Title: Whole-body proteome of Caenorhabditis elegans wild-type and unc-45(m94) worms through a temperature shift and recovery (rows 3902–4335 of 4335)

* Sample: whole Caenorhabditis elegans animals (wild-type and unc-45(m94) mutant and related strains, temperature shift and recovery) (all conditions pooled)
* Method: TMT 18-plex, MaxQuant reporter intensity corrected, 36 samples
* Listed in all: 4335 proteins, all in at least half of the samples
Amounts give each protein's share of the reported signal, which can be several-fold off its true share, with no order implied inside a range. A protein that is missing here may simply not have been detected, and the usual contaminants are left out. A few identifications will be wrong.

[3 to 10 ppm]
AP-3 complex subunit delta (apd-3) [O16637]; AT-rich interactive domain-containing protein arid-1 (arid-1) [A0A0K3AXH1]; Beta-arrestin arr-1 (arr-1) [P51485]; Arginyl-tRNA--protein transferase 1 (ate-1) [Q8I4H6]; Autophagy-related protein 2 (atg-2) [Q21480]; Autophagy-related protein 5 (atg-5) [Q3V5I7]; Plus3 domain-containing protein (B0041.8) [Q95R19]; GPN-loop GTPase 2 (B0207.6) [O01426]; Beta-galactosidase (bgal-1) [Q27526]; BLOC-1-related complex subunit 6 C-terminal helix domain-containing protein (blos-7) [Q9TYN4]; EGF-like domain-containing protein (C09F9.2) [O62055]; TIL domain-containing protein (C10G8.4) [Q94162]; Uncharacterized protein (C13B7.6) [Q95X12]; CHCH domain-containing protein (C24D10.6) [O44133]; DUF7107 domain-containing protein (C53B7.3) [H2KZE4]; EF-hand domain-containing protein (calu-2) [Q9TYS8]; ATPase family protein 2 homolog (cdc-48.3) [Q21222]; Cadherin domain-containing protein (cdh-12) [A0A4V0IJU8]; C2H2-type domain-containing protein (CELE_D2030.7) [P90792]; GAR domain-containing protein (CELE_D2096.11) [Q19011]; beta-ketoacyl-[acyl-carrier-protein] synthase I (CELE_F10G8.9) [Q93458].
Glycosyltransferase 2-like domain-containing protein (CELE_F13G3.6) [Q19421]; Small subunit of serine palmitoyltransferase (CELE_F13H10.8) [Q1ZXU7]; OB domain-containing protein (CELE_F17C11.4) [Q19515]; DUF4440 domain-containing protein (CELE_F19F10.3) [O01516]; PIN domain-containing protein (CELE_F30A10.9) [Q93638]; TransThyretin-Related family domain (CELE_F36A4.4) [Q20093]; ANK_REP_REGION domain-containing protein (CELE_F45F2.10) [Q22974]; SH2 domain-containing protein (CELE_F53C11.4) [Q93762]; Major sperm protein (CELE_F58E6.5) [Q20981]; SNF2 N-terminal domain-containing protein (CELE_M04C3.2) [G1K101]; Major sperm protein (CELE_R10E9.2) [Q21910]; CMP/dCMP-type deaminase domain-containing protein (CELE_R13A5.10) [Q95Y87]; Phenazine biosynthesis-like domain-containing protein (CELE_T04A11.2) [G5ECB5]; Fibrinogen C-terminal domain-containing protein (CELE_T15B7.1) [Q5ZR75]; Ubiquitin carboxyl-terminal hydrolase 36 (CELE_T22F3.2) [H2L010]; Transmembrane protein (CELE_T23G11.1) [Q9XVI1]; EGF-like domain-containing protein (CELE_T28F3.8) [Q9XUC0]; C2H2-type domain-containing protein (CELE_Y105E8A.21) [Q9NEX6]; PSP proline-rich domain-containing protein (CELE_Y34D9A.7) [Q9N457]; Transmembrane 9 superfamily member (CELE_Y41D4A.4) [U4PC73]; Fibrinogen C-terminal domain-containing protein (CELE_Y43C5A.2) [Q9XXE9].
Lipoprotein (CELE_Y43F8A.2) [Q9U2G6]; ER membrane protein complex subunit 10 (CELE_Y43F8C.7) [Q9XWP1]; OTU domain-containing protein (CELE_Y48G1C.8) [V6CL97]; tRNA:m(4)X modification enzyme TRM13 (CELE_Y49A3A.3) [Q9XW93]; PB1 domain-containing protein (CELE_Y50D4B.1) [O16286]; MTTase N-terminal domain-containing protein (CELE_Y92H12BL.4) [Q9BKW0]; PEST proteolytic signal-containing nuclear protein (CELE_ZK84.5) [Q23634]; S1 motif domain-containing protein (CELE_ZK973.1) [Q9N4L5]; Serine/threonine-protein kinase chk-1 (chk-1) [Q9N3Z3]; Charged multivesicular body protein 7 (chmp-7) [Q22718]; CBF1-interacting co-repressor CIR N-terminal domain-containing protein (cir-1) [G5EBE3]; Choline kinase B1 (ckb-1) [P46558]; C-type lectin domain-containing protein (clec-83) [Q9N3B9]; Conserved oligomeric Golgi complex subunit 1 (cogc-1) [G5EE66]; Conserved oligomeric Golgi complex subunit 2 (cogc-2) [Q21444]; Peptidase M14 carboxypeptidase A domain-containing protein (cpd-1) [P91359]; Chondroitin proteoglycan 4 (cpg-4) [O16883]; Probable cleavage and polyadenylation specificity factor subunit 2 (cpsf-2) [O17403]; Alpha-catulin (ctn-1) [G8JYB2]; Cullin-5 (cul-5) [Q23639]; CWF19-like protein 1 homolog (cwf-19L1) [O16216].
Probable ATP-dependent RNA helicase DHX35 homolog (ddx-35) [Q9BKQ8]; DENN domain type RAB GEF (denn-4) [U4PM26]; Dynactin subunit 5 (dnc-5) [Q9N4I1]; Transcription factor CBF/NF-Y/archaeal histone domain-containing protein (drap-1) [Q86G95]; RRM domain-containing protein (drr-2) [O45781]; LDL receptor repeat-containing protein egg-1 (egg-1) [Q09967]; LDL receptor repeat-containing protein egg-2 (egg-2) [Q21629]; SUI1 domain-containing protein (eif-2d) [Q18186]; Exocyst component Exo84 C-terminal domain-containing protein (exoc-8) [Q95Q35]; Uncharacterized protein F54F2.7 (F54F2.7) [P34452]; DUF38 domain-containing protein (fbxa-101) [G5EDX9]; Dimethylaniline monooxygenase (fmo-4) [G5EDG8]; CTLH domain-containing protein (gid-7) [Q965W8]; G-patch domain and KOW motifs-containing protein homolog 1 (gkow-1) [Q21924]; glutamine synthetase (gln-6) [O02225]; GM2 Activator Protein family member (gmap-3) [Q17670]; Glucosamine 6-phosphate N-acetyltransferase (gna-1) [Q17427]; Ground-like domain-containing protein (grl-7) [Q52GX6]; Unconventional myosin-Ie (hum-1) [Q19901]; Death domain-containing protein (ikb-1) [G5EFS1]; Intramembrane protease 2 (imp-2) [P49049].
Integrator complex subunit 5 (ints-5) [Q9U267]; Beta-Casp domain-containing protein (ints-9) [Q95ZM2]; Beta-lactamase-related domain-containing protein (lact-4) [Q21523]; Zinc finger protein lin-13 (lin-13) [Q11107]; RING-type domain-containing protein (lin-65) [Q8IU04]; Mannosyl-oligosaccharide 1,2-alpha-mannosidase mans-2 (mans-2) [Q18788]; Mediator of RNA polymerase II transcription subunit 18 (mdt-18) [Q966M5]; Meiotic spindle formation protein mei-1 (mei-1) [P34808]; C3H1-type domain-containing protein (mex-1) [G5ECB9]; HTH OST-type domain-containing protein (mip-2) [P90898]; SP-RING-type domain-containing protein (miz-1) [G1K845]; Malonyl-CoA decarboxylase, mitochondrial (mlcd-1) [Q20048]; Peroxidase mlt-7 (mlt-7) [Q23490]; Monensin-resistant homolog 2 (mon-2) [Q19338]; ATPase morc-1 (morc-1) [Q23243]; Girdin (mtcl-1) [D3KFT0]; Phosphatidylinositol-3,5-bisphosphate 3-phosphatase MTMR3 (mtm-3) [Q22712]; Metaxin-1 homolog (mtx-1) [O45503]; BRCT domain-containing protein (mus-101) [Q20129]; Ubiquitin carboxyl-terminal hydrolase (N1NVC2); G domain-containing protein (noa-1) [O18196].
Nuclear Pore complex Protein (npp-3) [Q21436]; Secreted protein (nssp-15) [Q8ITW9]; Protein nud-2 (nud-2) [O45717]; Oxysterol-binding protein (obr-4) [O01686]; ORC (Origin Recognition Complex) subunit (orc-4) [Q9XX16]; ubiquitinyl hydrolase 1 (otub-2) [V6CM05]; Serine/threonine-protein kinase pak-1 (pak-1) [Q17850]; Poly(A) polymerase (pap-1) [Q9U2P3]; p-GlycoProtein related (pgp-8) [G5EG03]; ProGRaNulin homolog (pgrn-1) [Q7JKP2]; Maternal embryonic leucine zipper kinase (pig-1) [U4PR86]; Pre-mRNA-splicing factor 38 (prp-38) [Q18942]; Probable DNA replication complex GINS protein PSF1 (psf-1) [Q22019]; DNA polymerase (Q9NAH1); RNA-binding protein 42 (rbm-42) [Q9N394]; FIP-RBD domain-containing protein (rfip-1) [Q20813]; EGF-like domain-containing protein (rme-2) [V6CIR8]; RING-type E3 ubiquitin transferase (rnf-126) [Q9N3D1]; Ribonuclease H2 subunit A (rnh-2) [Q9U6P6]; Probable S-adenosylmethionine synthase 5 (sams-5) [Q27522]; Molybdate-anion transporter (samt-1) [Q9N3A9].
MOR2-PAG1_N domain-containing protein (sax-2) [Q5DX48]; Exocyst complex component 1 (sec-3) [Q20678]; Structural maintenance of chromosomes protein 6 homolog smc-6 (smc-6) [G5EG17]; V-SNARE coiled-coil homology domain-containing protein (snb-2) [Q19767]; Spermatocyte protein spe-11 (spe-11) [P54217]; Regulator of microtubule dynamics protein 1 (sup-35) [Q9XWK6]; WD_REPEATS_REGION domain-containing protein (swan-1) [Q93758]; Anaphase-promoting complex subunit 4-like WD40 domain-containing protein (swd-2.1) [Q18404]; Steroid-phosphate phosphatase (T07F12.1) [Q22323]; Glycolipid transfer protein domain-containing protein (tag-296) [A0A3P6P940]; Tubulin-specific chaperone D (tbcd-1) [Q19493]; TPR_REGION domain-containing protein (tftc-3) [Q95PV7]; Xpo1 domain-containing protein (tsr-1) [A0A3P6NNQ0]; Ubiquitin carboxyl-terminal hydrolase (ubh-2) [Q8MNY0]; Putative UDP-glucuronosyltransferase ugt-48 (ugt-48) [Q18081]; Kinesin-like protein unc-104 (unc-104) [P23678]; Vacuolar protein sorting-associated protein 11 homolog (vps-11) [Q09600]; WW domain-binding protein wbp-11 (wbp-11) [Q09556]; General transcription and DNA repair factor IIH helicase subunit XPD (xpd-1) [Q9N3L2]; N-acetyltransferase 9-like protein (Y67D2.5) [Q9BKR0]; Ribosomal RNA-processing protein 7 homolog (ZC434.4) [Q23314].
GILT-like protein ZK669.3 (ZK669.3) [Q23570].

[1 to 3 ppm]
Purple acid phosphatase (A0A078BQP7); ABF-5 (abf-5) [G5EFQ2]; Phospholipid/glycerol acyltransferase domain-containing protein (acl-9) [Q23087]; Anaphase-promoting complex subunit 1 (apc-17) [Q17883]; ADP-ribosylation factor-like protein 1 (arl-1) [Q20758]; RNA-binding protein ASD-1 (asd-1) [G5EEW7]; Aspartic protease 17 (asp-17) [Q8MYN5]; Zf-tcix domain-containing protein (B0261.7) [O01442]; Mitochondrial chaperone BCS1 (bcs-1) [Q20755]; Bromodomain-containing protein bet-1 (bet-1) [Q95Y80]; BTB domain-containing protein (btbd-10) [Q21747]; Probable tRNA N6-adenosine threonylcarbamoyltransferase, mitochondrial (C01G10.10) [Q93170]; Uncharacterized protein (C01G8.1) [H2KYD5]; Phosphoprotein (C05C12.5) [Q17648]; IgGFc_binding domain-containing protein (C12D12.1) [H2KYQ2]; Probable phosphorylase b kinase regulatory subunit alpha (C14B9.8) [P34335]; Tetratricopeptide repeat protein (C16C8.18) [P91061].
DUF3810 domain-containing protein (C23H3.2) [H2KYX4]; FAM192A/Fyv6 N-terminal domain-containing protein (C25A1.1) [O17594]; TAR DNA-binding protein 43 N-terminal domain-containing protein (C27H5.2) [H2KZ25]; RING-type domain-containing protein (C28G1.6) [Q8MQB4]; Uncharacterized RING finger protein C32D5.10 (C32D5.10) [Q09268]; BPTI/Kunitz inhibitor domain-containing protein (C34F6.1) [O17644]; SAP domain-containing protein (C39E9.12) [Q18546]; Secreted protein (C43G2.3) [Q94173]; Probable trafficking protein particle complex subunit 13 homolog (C56C10.7) [Q95QQ2]; Probable manganese-transporting ATPase catp-8 (catp-8) [P90747]; Nuclear speckle splicing regulatory protein 1 homolog (ccdc-55) [Q09252]; Vacuolar fusion protein CCZ1 homolog (ccz-1) [Q9XVL8]; Cation diffusion facilitator family protein 1 (cdf-1) [Q95QW4]; Cyclin-dependent kinase 7 (cdk-7) [G5EFV5]; CaDmium Responsive (cdr-6) [G5EET3]; Cell death abnormality protein 1 (ced-1) [Q9XWD6]; AD domain-containing protein (CELE_D1007.4) [O01871].
t-SNARE coiled-coil homology domain-containing protein (CELE_D1014.4) [Q18922]; DeHydrogenases, Short chain (CELE_DC2.5) [Q9UAW2]; BPH_3 domain-containing protein (CELE_F08B6.1) [Q9TYS7]; Lipid-binding serum glycoprotein C-terminal domain-containing protein (CELE_F10D11.6) [H9G2Z9]; NAD-dependent epimerase/dehydratase domain-containing protein (CELE_F13D11.4) [Q19391]; AAA domain-containing protein (CELE_F16B12.6) [Q93520]; SPRY domain-containing protein 7 (CELE_F18H3.1) [Q19577]; C2H2-type domain-containing protein (CELE_F34D10.4) [Q19994]; tRNA-dihydrouridine(16/17) synthase [NAD(P)(+)] (CELE_F36A2.2) [Q9XVN8]; Pericentrin (CELE_F39H12.1) [Q20198]; Gamma-glutamylcyclotransferase family protein (CELE_F42A10.9) [Q65ZK1]; Aminopeptidase N-like N-terminal domain-containing protein (CELE_F47B8.8) [Q20521]; Zf-C3H1 domain-containing protein (CELE_F53C11.5) [Q1HAZ8]; ZM domain-containing protein (CELE_F54D5.15) [Q65ZB4]; GST C-terminal domain-containing protein (CELE_F55A11.6) [Q2L6U7]; CRAL-TRIO domain-containing protein (CELE_F55D12.2) [C1P648]; CUB-like domain-containing protein (CELE_F55G11.2) [Q9XUD8].
HotDog ACOT-type domain-containing protein (CELE_F57F4.1) [Q94245]; Anaphase-promoting complex subunit 13 (CELE_F59E12.17) [A0A0K3AR23]; DM13 domain-containing protein (CELE_H06A10.1) [Q9XTR0]; EF-hand domain-containing protein (CELE_H10E21.4) [O76670]; RNA helicase (CELE_H20J04.4) [Q2WF63]; START domain-containing protein (CELE_H35B03.1) [Q9TYZ4]; Haloacid dehalogenase-like hydrolase domain-containing protein 2 (CELE_K08B12.3) [O01581]; Ensconsin (CELE_M01B12.4) [O61862]; BBS2_C domain-containing protein (CELE_M03C11.6) [Q21485]; Regulatory protein zeste (CELE_M106.2) [Q09592]; Asparagine synthetase domain-containing protein (CELE_M18.3) [Q21555]; Aminopeptidase (CELE_R03G8.6) [Q9XVV9]; Non-specific serine/threonine protein kinase (CELE_R05H10.3) [G5EDV8]; Secreted protein (CELE_R105.1) [Q21897]; CCD97-like C-terminal domain-containing protein (CELE_R10D12.13) [Q9U386]; Solute carrier family 12 member 9 (CELE_T04B8.5) [A0A0K3AX20]; SH3 domain-containing protein (CELE_T04F8.7) [A6ZJ59].
Trafficking protein particle complex subunit 2-like protein (CELE_T10F2.5) [G4SNB8]; Sulfhydryl oxidase (CELE_T10H10.2) [P91442]; tRNA/rRNA methyltransferase SpoU type domain-containing protein (CELE_T14B4.1) [Q22484]; Prokaryotic-type class I peptide chain release factors domain-containing protein (CELE_T23B5.4) [Q7YWT5]; Probable RNA polymerase II nuclear localization protein SLC7A6OS (CELE_W01G7.4) [Q9XVH5]; Uncharacterized protein (CELE_W03C9.2) [Q23144]; C2H2-type domain-containing protein (CELE_W04D2.4) [Q23159]; Saposin B-type domain-containing protein (CELE_Y106G6H.1) [Q9U301]; WD_REPEATS_REGION domain-containing protein (CELE_Y110A7A.9) [Q6AW19]; CARD domain-containing protein (CELE_Y116F11A.6) [Q9U3T5]; Copper transport protein 86 (CELE_Y37H9A.1) [Q5ZEQ4]; WD_REPEATS_REGION domain-containing protein (CELE_Y54E5B.2) [Q9XWF9]; BMERB domain-containing protein (CELE_Y54G2A.41) [Q4R169]; Vitelline membrane outer layer protein 1 (CELE_Y57G11A.2) [G5EBG1]; MATH domain-containing protein (CELE_Y59A8B.12) [Q9NEQ5]; K Homology domain-containing protein (CELE_Y69A2AR.32) [H2L0S1]; ATP-dependent DNA helicase (CELE_Y69H2.7) [Q9U1U3].
C2H2-type domain-containing protein (CELE_Y6B3B.9) [Q9U1T1]; FBD domain-containing protein (CELE_Y72A10A.1) [A0A1C3NSP0]; TPR_REGION domain-containing protein (CELE_Y76B12C.6) [U4PF68]; C2H2-type domain-containing protein (CELE_Y79H2A.3) [H8ESF7]; Uncharacterized protein (CELE_Y87G2A.1) [Q9U1Q6]; E3 ubiquitin-protein ligase (CELE_Y92H12A.2) [A0A061ACQ8]; Uncharacterized protein (CELE_ZK1127.3) [Q23403]; C-type lectin domain-containing protein (clec-52) [Q17452]; Arf-GAP with ANK repeat and PH domain-containing protein cnt-2 (cnt-2) [Q9XX14]; Nematode cuticle collagen N-terminal domain-containing protein (col-139) [Q20282]; Cuticle collagen 14 (col-14) [P18834]; Nematode cuticle collagen N-terminal domain-containing protein (col-166) [Q86FL7]; Nematode cuticle collagen N-terminal domain-containing protein (col-167) [Q22379]; Nematode cuticle collagen N-terminal domain-containing protein (col-181) [Q2XN04]; Nematode cuticle collagen N-terminal domain-containing protein (col-42) [Q8I4C0]; Cuticle collagen 71 (col-71) [Q9N4U2]; Transgelin (cpn-2) [O44788].
COP9 signalosome complex subunit 2 (csn-2) [O01422]; P-type Cu(+) transporter (cua-1) [G5ED40]; Cullin-4 (cul-4) [Q17392]; CYtochrome P450 family (cyp-35a3) [Q9N5I1]; Raptor N-terminal CASPase-like domain-containing protein (daf-15) [G5EF88]; Protein dct-6 (dct-6) [Q09313]; DEP domain-containing protein (depd-5) [G5EBK0]; J domain-containing protein (dnj-28) [Q9N3E0]; Cuticle collagen dpy-17 (dpy-17) [Q20778]; Condensin complex subunit dpy-26 (dpy-26) [G5EGE9]; RGS domain-containing protein (eat-16) [Q8T3F0]; Exchange factor for Arf-6 (efa-6) [G5EET6]; Ectopic P granules protein 2 (epg-2) [Q95XR4]; Embryonic mRna (mRNA) Anterior (era-1) [O45146]; IRG-type G domain-containing protein (exc-1) [Q7YTQ6]; Exosome complex component RRP40 (exos-3) [Q93830]; IWS1-like protein (F13B12.1) [Q19375].
Putative zinc finger protein F44E2.7 (F44E2.7) [P34437]; DUF3402 domain-containing protein (farl-11) [Q19300]; Fibulin-1 (fbl-1) [O77469]; F-box domain-containing protein (fbxa-64) [P91522]; Facilitated glucose transporter protein 1 (fgt-1) [O44827]; TLC domain-containing protein fld-1 (fld-1) [G5EF48]; FMRFamide-like neuropeptides 9 (flp-9) [Q18502]; F-box domain-containing protein (fog-2) [Q2YS43]; Glutamate carboxypeptidase 2 homolog (gcp-2.1) [P91406]; ANK_REP_REGION domain-containing protein (gfi-2) [P90902]; Probable N-acetylgalactosaminyltransferase 7 (gly-7) [O61397]; C2H2-type domain-containing protein (gsox-1) [Q19991]; B30.2/SPRY domain-containing protein (hrpu-1) [B9WRU1]; Heat shock protein 70 (hsp-70) [O45246]; Prion-like-(Q/N-rich)-domain-bearing protein (idpp-15) [G4RUC0]; Securin-like protein (ify-1) [Q18235]; PPM-type phosphatase domain-containing protein (ilkp-1) [G5EDI3].
BTB domain-containing protein (inso-1) [Q18776]; Integrator complex subunit 11 (ints-11) [Q9U3K2]; INTegrator complex Subunit homolog (ints-4) [O18167]; phospholipase A2 (ipla-3) [G5EC56]; Kinase (ipmk-1) [O62519]; Juxtamembrane domain-associated catenin (jac-1) [Q9U308]; KNL (Kinetochore null) Binding Protein (kbp-5) [O44956]; K+/Cl-Cotransporter (kcc-1) [S6FWN4]; Serine/threonine-protein kinase kin-29 (kin-29) [Q21017]; Outer kinetochore KNL1 complex subunit knl-1 (knl-1) [P34278]; Protein kup-1 (kup-1) [P34705]; ARID domain-containing protein (let-526) [P91019]; Protein let-653 (let-653) [Q27394]; Tat-binding homolog 7 (lex-1) [P54816]; Abhydrolase domain-containing protein lid-1 (lid-1) [O02218]; Transcription factor lin-26 (lin-26) [Q27355]; Protein lin-36 (lin-36) [P34427].
Protein lin-9 (lin-9) [P30630]; MATH domain-containing protein (math-24) [O17190]; Phosducin thioredoxin-like domain-containing protein (mau-8) [Q9U1X7]; Dual specificity tyrosine-phosphorylation-regulated kinase mbk-1 (mbk-1) [Q8WQL7]; rRNA N(6)-adenosine-methyltransferase metl-5 (metl-5) [Q18511]; Chondroitin sulfate synthase mig-22 (mig-22) [P45895]; GCF C-terminal domain-containing protein (mog-7) [G5ECH1]; Small ribosomal subunit protein uS3m (mrps-24) [Q688C0]; Protein kinase domain-containing protein (mtk-1) [O01837]; Methyltransferase HEMK2 (mtq-2) [O16582]; MUTator (mut-16) [Q9U3S5]; Nudix hydrolase 3 (ndx-3) [Q23236]; Nuclear transcription factor Y subunit nfyc-1 (nfyc-1) [O17072]; Nuclear hormone receptor family member nhr-35 (nhr-35) [Q17771]; DUF19 domain-containing protein (nspg-8) [Q95Y74]; Nuclear RNA export factor 2 (nxf-2) [Q9XVS8]; GTPase-activating protein pac-1 (pac-1) [P34288].
Protein containing ALS2cr12 (ALS2CR12) signature (pals-32) [O16898]; PAN2-PAN3 deadenylation complex subunit PAN3 (panl-3) [P34653]; Serine/threonine-protein kinase par-4 (par-4) [Q9GN62]; ethanolamine-phosphate cytidylyltransferase (pcyt-2.2) [A4UVJ6]; ER membrane protein complex subunit 4 (perm-3) [Q9N4N3]; P granule abnormality protein 2 (pgl-2) [P34266]; Phosphatidylinositol 4-kinase beta (pifk-1) [Q20077]; DNA polymerase epsilon subunit 3 (pole-3) [Q22798]; Ribonucleases P/MRP protein subunit popl-1 (popl-1) [Q11188]; Ribonuclease P/MRP protein subunit POP5 (popl-5) [G5EF59]; PCI domain-containing protein (pqn-39) [Q20576]; Hpc2-related domain-containing protein (pqn-80) [A0A0K3AX73]; DNA primase large subunit (pri-2) [O02334]; Serine/threonine-protein kinase PRP4 homolog (prpf-4) [E3W737]; Phosphatidylserine synthase (pssy-1) [Q09643]; Glutamyl-tRNA(Gln) amidotransferase subunit A, mitochondrial (Q95Y25); Protein-tyrosine-phosphatase (Q9TZQ1).
Ras-related protein rab-6.2 (rab-6.2) [Q22782]; Calcipressin-like protein (rcan-1) [P53806]; REST corepressor rcor-1 (rcor-1) [Q95Y41]; riboflavin kinase (rfk-1) [Q21918]; Chaperone ric-8 (ric-8) [Q9GSX9]; DNA-directed RNA polymerase (rpom-1) [Q8WQA3]; Spindle assembly abnormal protein 5 (sas-5) [Q20010]; Serine/threonine-protein kinase sax-1 (sax-1) [Q2L6W9]; Nipped-B-like protein scc-2 (scc-2) [Q95XZ5]; Vesicle-trafficking protein SEC22b (sec-22) [Q94241]; Histone-lysine N-methyltransferase set-9 (set-9) [O44498]; Vesicle transport protein (sftd-3) [A0A2K5ATL4]; Paired amphipathic helix protein sin-3 (sin-3) [A5JYW9]; NAD-dependent protein deacetylase sir-2.1 (sir-2.1) [Q21921]; NAD-dependent protein deacylase sir-2.2 (sir-2.2) [Q20480]; Skp1-related protein (skr-10) [G5EG39]; Prion-like-(Q/N-rich)-domain-bearing protein (spe-18) [O62197].
TIL domain-containing protein (spi-2) [O16488]; SPRY domain-containing SOCS box protein 1 (spsb-1) [U4PBC8]; UDP-glucuronate decarboxylase (sqv-1) [X5M5R6]; MSP domain-containing protein (ssp-37) [Q9XVH1]; FHA domain-containing protein (sut-6) [O61817]; WD repeat-containing protein 44 (sym-4) [G5EEV4]; ShKT domain-containing protein (sysm-1) [Q22714]; Putative ATP-dependent RNA helicase T26G10.1 (T26G10.1) [P34580]; RING-type domain-containing protein (tam-1) [G5ED20]; C-CAP/cofactor C-like domain-containing protein (tbcc-1) [Q3V5J2]; TEStin (Human testis-derived transcript) homolog (tes-1) [Q17525]; WD_REPEATS_REGION domain-containing protein (thoc-3) [P91867]; RRM domain-containing protein (tiar-2) [Q9U2F5]; Similar to Transporter Of divalent Cations (toc-1) [Q23281]; Twenty One u-rna (21U-RNA) biogenesis Fouled Up (tofu-5) [Q23096]; UBIQUITIN_CONJUGAT_2 domain-containing protein (ubc-15) [A0A1T5HUK4]; Putative UDP-glucuronosyltransferase ugt-58 (ugt-58) [Q20086].
Sentrin-specific protease (ulp-1) [Q09353]; Synaptojanin (unc-26) [G5ECL2]; Short coiled-coil protein homolog (unc-69) [Q9U377]; C3H1-type domain-containing protein (unk-1) [Q18437]; Unconventional prefoldin RPB5 interactor (uri-1) [Q966M4]; HP domain-containing protein (viln-1) [P91041]; Vacuolar protein sorting-associated protein 33A (vps-33.1) [P34260]; t-SNARE coiled-coil homology domain-containing protein (vti-1) [O18230]; WD repeat and FYVE domain-containing protein 3 (wdfy-3) [G5EFJ7]; Probable 5-formyltetrahydrofolate cyclo-ligase (Y106G6E.4) [Q9XWE6]; Zwei Ig domain protein zig-7 (zig-7) [O44730]; Ig-like domain-containing protein (zig-9) [Q95Y79]; Uncharacterized protein ZK1320.2 (ZK1320.2) [Q09364]; 4F5 domain-containing protein (znf-706) [X5M911].

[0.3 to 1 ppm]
A disintegrin and metalloproteinase with thrombospondin motifs adt-2 (adt-2) [Q19204]; A kinase anchor protein (aka-1) [Q18930]; Actin-related protein 10 (arp-11) [Q9GYR2]; Alpha-tubulin N-acetyltransferase 2 (atat-2) [Q23192]; DUF7107 domain-containing protein (C05B5.11) [A3FPK1]; FGFR1 oncogene partner 2 homolog (C14B1.8) [Q17964]; Next to BRCA1 central domain-containing protein (C36E6.2) [Q9BL99]; Rho-GAP domain-containing protein (CELE_F23H11.4) [H2KZV4]; MIF4G domain-containing protein (CELE_F32B5.6) [Q8T3G7]; Uncharacterized protein (CELE_F45E1.2) [Q09985]; COMM domain-containing protein (CELE_F59D12.5) [G5EE63]; TFIIS central domain-containing protein (CELE_F59E12.9) [O01900]; VWFA domain-containing protein (CELE_T19D12.2) [Q86ND3]; Rab-like protein 3 (CELE_Y116A8C.10) [D0FK02]; NACHT_N domain-containing protein (CELE_Y47H9C.8) [Q9U2B1]; DUF1604 domain-containing protein (CELE_Y66D12A.16) [A0A0K3AXA5]; ARC105/Med15 mediator subunit C-terminal domain-containing protein (CELE_Y75B8A.8) [Q9XW73]; Carboxylesterase type B domain-containing protein (cest-2.1) [G5EDJ7]; Protein cmt-1 (cmt-1) [O01975]; Rad21_Rec8 domain-containing protein (coh-1) [A0A131MBD0]; Nematode cuticle collagen N-terminal domain-containing protein (col-143) [O17038]; Cell division cycle protein 16 homolog (emb-27) [G5EG38].
Abnormal embryogenesis protein 30 (emb-30) [P34441]; RRP15-like protein (F53E10.6) [P91318]; X-linked retinitis pigmentosa GTPase regulator homolog (glo-4) [Q5DX34]; Condensin-2 complex subunit hcp-6 (hcp-6) [Q95Y84]; High Incidence of Males (Increased X chromosome loss) (him-17) [Q22360]; Aminopeptidase P N-terminal domain-containing protein (icpp-55) [O61710]; isopentenyl-diphosphate Delta-isomerase (idi-1) [G5EFQ1]; Innexin-8 (inx-8) [Q23593]; KNL (Kinetochore null) Binding Protein (kbp-1) [Q95QB8]; KAP NTPase domain-containing protein (kdin-1) [Q27GQ4]; Serine/threonine-protein kinase SULU (kin-18) [P46549]; Bridge-like lipid transfer protein family member 1 C-terminal domain-containing protein (lpd-3) [A0A0K3ATS5]; Histone-lysine N-methyltransferase mes-2 (mes-2) [O17514]; Polycomb protein mes-6 (mes-6) [Q9GYS1]; Putative pachytene checkpoint protein 2 (pch-2) [Q09535]; p-GlycoProtein related (pgp-9) [G5EG58]; Putative RNA exonuclease pqe-1 (pqe-1) [Q10124]; DNA replication complex GINS protein PSF3 (psf-3) [Q9BL54]; Guanine nucleotide exchange factor subunit R06F6.8 (R06F6.8) [Q09417]; RICTOR_N domain-containing protein (rict-1) [G5EFN2]; Zinc finger protein 830 (sel-13) [Q22139]; Transcription factor sma-9 (sma-9) [Q7JM44].
Rab-GAP TBC domain-containing protein (tbc-7) [Q8MQB0]; glucuronosyltransferase (ugt-1) [Q17403]; glucuronosyltransferase (ugt-19) [Q9TYY5]; Charged multivesicular body protein 6 (vps-20) [Q9BL60]; Putative alpha-L-fucosidase (W03G11.3) [P49713]; Translation factor GUF1 homolog, mitochondrial (ZK1236.1) [P34617].

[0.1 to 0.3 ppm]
Mediator of RNA polymerase II transcription subunit 15 (mdt-15) [Q21955].